**Tpi1, Triosephosphate isomerase in Mus musculus (entries 1 to 227 of 681)**

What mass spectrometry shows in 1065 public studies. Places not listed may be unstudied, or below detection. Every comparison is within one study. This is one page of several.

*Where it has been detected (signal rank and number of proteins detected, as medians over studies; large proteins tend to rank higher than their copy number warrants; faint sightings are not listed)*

- renal proximal tubule cells: no. 5 of 2000 (1 study)
- cancer-associated fibroblasts: no. 10 of 5500 (1 study)
- activated splenocytes: no. 14 of 5000 (1 study)
- ML-1 cells: no. 22 of 7000 (1 study)
- C2C12 myoblasts: no. 11 of 1700 (1 study)
- EpH4 cells: no. 12 of 1800 (1 study)
- rectus femoris muscle: no. 15 of 2700 (1 study)
- activated T cells: no. 15 of 2300 (1 study)
- neural retina: no. 26 of 6200 (2 studies, 19 to 33)
- colonic mucus: no. 13 of 1500 (1 study)
- IMG microglial cells: no. 30 of 7700 (2 studies, 29 to 30)
- E0771 cells: no. 26 of 6000 (1 study)
- olfactory bulb: no. 21 of 3600 (3 studies, 1 to 95)
- BV-2 cells: no. 28 of 6000 (5 studies, 23 to 46)
- nucleus pulposus: no. 24 of 4300 (1 study)
- RAW264.7 cells (Mus musculus with Streptococcus suis): no. 20 of 2800 (1 study)
- cytotoxic T cells: no. 33 of 6600 (5 studies, 24 to 40)
- γδT17 cells: no. 32 of 6100 (1 study)
- lung adenocarcinoma cells: no. 31 of 5500 (1 study)
- MPC3 cells: no. 21 of 2500 (1 study)
- quadriceps muscle: no. 24 of 3100 (3 studies, 20 to 44)
- gastrocnemius muscle: no. 21 of 2300 (8 studies, middle half 18 to 22)
- striatum: no. 31 of 4700 (11 studies, middle half 28 to 52)
- cardiac outflow tract: no. 36 of 6200 (1 study)
- spinal cord macrophages: no. 44 of 8400 (1 study)
- rod photoreceptors: no. 16 of 1100 (1 study)
- preMegE bone marrow progenitors: no. 32 of 4200 (1 study)
- skeletal muscle: no. 27 of 3000 (18 studies, middle half 21 to 40)
- tibialis anterior muscle: no. 22 of 1900 (4 studies, 12 to 31)
- subcutaneous adipose tissue: no. 40 of 6200 (2 studies, 26 to 54)
- Hepa 1-6 cells: no. 40 of 6100 (2 studies, 35 to 45)
- hypothalamus: no. 33 of 3900 (9 studies, middle half 25 to 45)
- brain interstitial fluid: no. 12 of 510 (1 study)
- muscle: no. 32 of 3500 (3 studies, 30 to 38)
- retina: no. 30 of 3000 (16 studies, middle half 21 to 54)
- dentate gyrus granule cell layer: no. 34 of 3700 (1 study)
- posterior presomitic mesoderm: no. 48 of 7400 (1 study)
- frontal cortex: no. 37 of 4200 (3 studies, 2 to 130)
- Ba/F3 cells: no. 40 of 4900 (3 studies, 11 to 61)
- RAW264.7 cells: no. 36 of 3800 (6 studies, 22 to 140)
- intestinal organoids: no. 39 of 4600 (3 studies, 34 to 40)
- extensor digitorum longus muscle: no. 34 of 3400 (2 studies, 33 to 35)
- immortalized bone marrow-derived macrophages: no. 39 of 4400 (5 studies, 27 to 140)
- CT26 cells: no. 27 of 2100 (1 study)
- hippocampal CA pyramidal cell layer: no. 36 of 3800 (1 study)
- blood progenitor cells: no. 55 of 8300 (1 study)
- peripheral nerve: no. 33 of 2900 (1 study)
- epididymal white adipose tissue: no. 44 of 4800 (5 studies, 34 to 300)
- C2C12 myotubes: no. 39 of 3700 (4 studies, 16 to 210)
- AML cells: no. 48 of 5600 (1 study)
- B16 cells: no. 49 of 5600 (1 study)
- corpus callosum: no. 47 of 5100 (2 studies, 38 to 56)
- AML12 cells: no. 42 of 4100 (3 studies, 28 to 140)
- cultured microglia: no. 56 of 7000 (1 study)
- lymph node T cells: no. 56 of 7000 (1 study)
- motor cortex: no. 31 of 2100 (1 study)
- macrophages: no. 51 of 5500 (2 studies, 27 to 75)
- calvarial osteoblasts: no. 48 of 4800 (1 study)
- preCFU-E bone marrow progenitors: no. 46 of 4400 (1 study)
- LM3 cells: no. 53 of 5800 (1 study)
- fetal liver HSPCs: no. 43 of 3800 (1 study)
- nucleus accumbens: no. 30 of 1700 (4 studies, 25 to 52)
- osteoclasts: no. 42 of 3400 (1 study)
- BMA3.1A7 cells: no. 54 of 5500 (1 study)
- pancreatic cancer organoids: no. 52 of 5100 (1 study)
- blood myeloid cells: no. 57 of 6000 (1 study)
- hippocampus: no. 47 of 4000 (50 studies, middle half 30 to 60)
- Purkinje cells: no. 38 of 2600 (1 study)
- retinal progenitor cells: no. 51 of 4700 (1 study)
- MutuDC cells: no. 60 of 6400 (1 study)
- J774A.1 cells: no. 58 of 5900 (1 study)
- 3T3-L1 adipocytes: no. 41 of 3000 (1 study)
- iKras PDAC cells: no. 54 of 5100 (1 study)
- visceral adipose tissue: no. 60 of 6300 (2 studies, 51 to 69)
- right atrium: no. 57 of 5500 (2 studies, 46 to 68)
- cochlea: no. 28 of 1300 (1 study)
- Th17 cells: no. 53 of 4600 (2 studies, 17 to 89)
- anterior presomitic mesoderm: no. 68 of 7500 (1 study)
- medial prefrontal cortex: no. 39 of 2400 (1 study)
- embryonic cerebral cortex: no. 62 of 6200 (2 studies, 37 to 88)
- cone photoreceptors: no. 27 of 1100 (1 study)
- cerebellum: no. 47 of 3400 (13 studies, middle half 28 to 56)
- cerebral cortex: no. 54 of 4400 (16 studies, middle half 39 to 64)
- C2C12 cells: no. 57 of 4900 (3 studies, 22 to 130)
- Renca cells: no. 25 of 920 (1 study)
- brain: no. 54 of 4400 (48 studies, middle half 32 to 94)
- pericytes: no. 59 of 5000 (1 study)
- left atrium: no. 61 of 5300 (2 studies, 51 to 71)
- Hoxb8 progenitor cells: no. 58 of 4800 (1 study)
- pancreatic cancer cells: no. 73 of 7100 (1 study)
- triceps brachii muscle: no. 39 of 2000 (1 study)
- somites: no. 76 of 7500 (1 study)
- neocortex: no. 63 of 5100 (1 study)
- ventral mesencephalon: no. 34 of 1500 (1 study)
- astrocytes: no. 74 of 6800 (2 studies, 53 to 94)
- cortico-hippocampal neurons: no. 55 of 3800 (1 study)
- Hoxb8-derived macrophages: no. 64 of 5100 (2 studies, 33 to 95)
- spinal cord: no. 51 of 3300 (6 studies, 36 to 88)
- soleus muscle: no. 54 of 3500 (8 studies, middle half 40 to 80)
- medial forebrain bundle: no. 36 of 1500 (1 study)
- NIH-3T3 cells: no. 60 of 4100 (10 studies, middle half 46 to 84)
- large intestine: no. 82 of 7300 (1 study)
- caudate putamen: no. 37 of 1500 (1 study)
- kidney cortex: no. 40 of 1700 (2 studies, 35 to 46)
- peritoneal mast cells: no. 67 of 4700 (1 study)
- back skin: no. 59 of 3600 (1 study)
- intestine: no. 76 of 6000 (4 studies, 16 to 110)
- head: no. 75 of 5800 (1 study)
- brainstem: no. 70 of 5000 (2 studies, 50 to 89)
- leukemia stem cells: no. 78 of 6100 (2 studies, 40 to 120)
- hematopoietic progenitor cells: no. 81 of 6600 (1 study)
- immortalized macrophages: no. 58 of 3400 (2 studies, 24 to 93)
- LSK hematopoietic stem and progenitor cells: no. 39 of 1500 (1 study)
- prefrontal cortex: no. 75 of 5600 (4 studies, 45 to 94)
- kidney: no. 68 of 4600 (29 studies, middle half 48 to 120)
- Pfa1 cells: no. 65 of 4100 (1 study)
- colon crypt stem cells: no. 41 of 1600 (1 study)
- small cell lung cancer cells: no. 78 of 5700 (1 study)
- kidney (Mus musculus with Mouse kidney parvovirus): no. 47 of 2100 (1 study)
- neural stem cells: no. 62 of 3600 (4 studies, 53 to 150)
- cecum: no. 68 of 4200 (1 study)
- Th2 cells: no. 90 of 7200 (2 studies, 53 to 130)
- natural killer cells: no. 72 of 4600 (2 studies, 68 to 75)
- colon (Mus musculus with Citrobacter rodentium): no. 73 of 4700 (1 study)
- cortex: no. 54 of 2500 (5 studies, 22 to 68)
- gonadal adipose tissue: no. 86 of 6400 (1 study)
- subcutaneous white adipose tissue: no. 84 of 6100 (3 studies, 54 to 130)
- circle of Willis: no. 69 of 4000 (1 study)
- ovary: no. 91 of 6900 (2 studies, 74 to 110)
- cultured hippocampal neurons: no. 73 of 4400 (1 study)
- reprogrammed hepatocytes: no. 68 of 3800 (1 study)
- plantaris muscle: no. 19 of 300 (1 study)
- CD8+ T cells: no. 90 of 6500 (15 studies, middle half 46 to 160)
- T-cell blasts: no. 72 of 4100 (1 study)
- granulosa cells: no. 64 of 3200 (1 study)
- thalamus: no. 82 of 5200 (2 studies, 40 to 120)
- colon: no. 67 of 3400 (11 studies, middle half 59 to 80)
- PMJ2-R cells: no. 22 of 370 (1 study)
- TtT/GF cells: no. 51 of 2000 (1 study)
- forepaw: no. 68 of 3500 (1 study)
- N9 microglia: no. 93 of 6300 (1 study)
- heart infarct border zone: no. 63 of 2900 (1 study)
- monocytic MDSCs: no. 51 of 1900 (1 study)
- skin fibroblasts: no. 88 of 5400 (1 study)
- bone marrow monocytes: no. 77 of 4100 (1 study)
- distal colon: no. 93 of 6000 (1 study)
- intestinal epithelial cells: no. 100 of 7300 (1 study)
- pancreatic epithelial cells: no. 89 of 5400 (1 study)
- dentate gyrus: no. 75 of 3800 (2 studies, 58 to 92)
- dorsal root ganglion: no. 110 of 7900 (3 studies, 78 to 240)
- proximal colon: no. 94 of 5900 (1 study)
- colon absorptive progenitor cells: no. 50 of 1600 (1 study)
- MIN6 cells: no. 93 of 5600 (2 studies, 26 to 160)
- RIL-175 cells: no. 54 of 1900 (1 study)
- muscle stem cells: no. 95 of 5900 (2 studies, 54 to 140)
- Y1 cells: no. 75 of 3400 (1 study)
- bone marrow-derived dendritic cells (Mus musculus with Murine coronavirus): no. 65 of 2600 (1 study)
- lung tumor: no. 91 of 5000 (2 studies, 78 to 100)
- spleen: no. 100 of 6300 (12 studies, middle half 92 to 160)
- stomach: no. 110 of 7700 (3 studies, 58 to 130)
- lung fibroblasts: no. 110 of 7100 (1 study)
- right ventricle: no. 90 of 4800 (4 studies, 61 to 120)
- intestinal juice: no. 25 of 360 (1 study)
- sciatic nerve: no. 97 of 5500 (6 studies, 47 to 380)
- NCU10K cells: no. 80 of 3600 (1 study)
- small intestine: no. 96 of 5200 (3 studies, 53 to 490)
- bone marrow-derived macrophages (Mus musculus with Mycobacterium avium): no. 63 of 2100 (1 study)
- thymus: no. 120 of 7800 (3 studies, 62 to 170)
- colon enterocytes: no. 55 of 1500 (1 study)
- bone marrow neutrophils: no. 88 of 3700 (4 studies, 75 to 120)
- kidney abscess (Mus musculus with Staphylococcus aureus): no. 66 of 2100 (1 study)
- microglia: no. 110 of 5600 (10 studies, middle half 90 to 120)
- prostate: no. 80 of 3100 (2 studies, 70 to 91)
- LLC cells: no. 110 of 5500 (1 study)
- flexor digitorum brevis muscle: no. 60 of 1700 (1 study)
- lens: no. 82 of 3100 (2 studies, 76 to 89)
- jejunum: no. 100 of 4500 (4 studies, 17 to 120)
- heart left ventricle: no. 76 of 2500 (8 studies, middle half 42 to 80)
- midbrain: no. 110 of 5100 (1 study)
- left ventricle: no. 100 of 4600 (7 studies, 49 to 180)
- mixed forebrain culture: no. 87 of 3300 (1 study)
- Hoxb8-derived neutrophils: no. 95 of 3900 (1 study)
- pelvis: no. 120 of 6100 (1 study)
- cortical thymic epithelial cells: no. 83 of 2900 (1 study)
- mammary tumor cells: no. 80 of 2800 (2 studies, 41 to 120)
- brain endothelial cells: no. 85 of 3100 (7 studies, 48 to 370)
- bone marrow-derived macrophages: no. 92 of 3600 (13 studies, middle half 64 to 97)
- colon secretory progenitor cells: no. 52 of 1100 (1 study)
- femur: no. 94 of 3700 (2 studies, 67 to 120)
- tenocytes: no. 120 of 6200 (1 study)
- forearm bone: no. 120 of 6400 (1 study)
- muscle-tendon junction: no. 92 of 3400 (1 study)
- sublingual gland: no. 99 of 3900 (1 study)
- heart: no. 91 of 3300 (40 studies, middle half 68 to 110)
- aorta: no. 85 of 2800 (6 studies, 58 to 230)
- cortical neurons (Mus musculus with West Nile virus): no. 110 of 4800 (1 study)
- spinal cord neural stem cells: no. 120 of 5400 (1 study)
- primary hepatocytes: no. 120 of 4900 (2 studies, 72 to 160)
- B16-F10 cells: no. 140 of 7400 (1 study)
- pluripotent stem cells: no. 140 of 7000 (1 study)
- pancreatic islets: no. 120 of 5500 (7 studies, 44 to 150)
- MEF cells: no. 120 of 5100 (1 study)
- liver: no. 110 of 4300 (100 studies, middle half 80 to 170)
- hippocampal slice culture: no. 73 of 1800 (1 study)
- lineage-negative bone marrow cells: no. 110 of 4000 (1 study)
- bone marrow-derived dendritic cells: no. 94 of 2900 (2 studies, 82 to 110)
- submandibular gland: no. 110 of 3900 (1 study)
- forebrain: no. 120 of 4700 (2 studies, 19 to 230)
- CGR8 cells: no. 140 of 6000 (1 study)
- mast cells: no. 150 of 6600 (1 study)
- spleen B cells: no. 140 of 5900 (2 studies, 110 to 170)
- embryo head: no. 160 of 7400 (1 study)
- lymph node fibroblastic reticular cells: no. 96 of 2800 (1 study)
- hepatoma cells: no. 170 of 8600 (1 study)
- suprachiasmatic nucleus: no. 71 of 1500 (1 study)
- ileum: no. 73 of 1600 (3 studies, 65 to 160)
- pre-B cells: no. 100 of 3000 (2 studies, 65 to 140)
- brown adipose tissue: no. 120 of 3800 (12 studies, middle half 95 to 150)
- fibroblasts: no. 150 of 6400 (2 studies, 91 to 210)
- lung neutrophils: no. 120 of 4000 (2 studies, 69 to 170)
- adipose tissue: no. 150 of 6500 (1 study)
- thoracic aorta: no. 120 of 4400 (2 studies, 120 to 130)
- abscess interface (Mus musculus with Staphylococcus aureus): no. 89 of 2200 (1 study)
- primary neurons: no. 140 of 5000 (2 studies, 97 to 170)
- neural progenitor cells: no. 130 of 4600 (2 studies, 110 to 150)
- diaphragm: no. 150 of 6100 (1 study)
- hippocampal neurons: no. 160 of 7300 (2 studies, 140 to 190)